Title: Sus scrofa CKLF like MARVEL transmembrane domain containing 6 (CMTM6)

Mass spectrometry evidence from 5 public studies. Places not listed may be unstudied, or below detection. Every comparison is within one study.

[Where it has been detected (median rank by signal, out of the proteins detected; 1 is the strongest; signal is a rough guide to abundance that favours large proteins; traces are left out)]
  pituitary gland	rank 2300 of 6400 (1 study)
  endometrium	rank 2400 of 5100 (1 study)
  anterior pituitary cells	rank 3700 of 6400 (1 study)
  pancreatic ductal organoids	rank 4700 of 8300 (1 study)
  pancreas	rank 4800 of 6900 (1 study)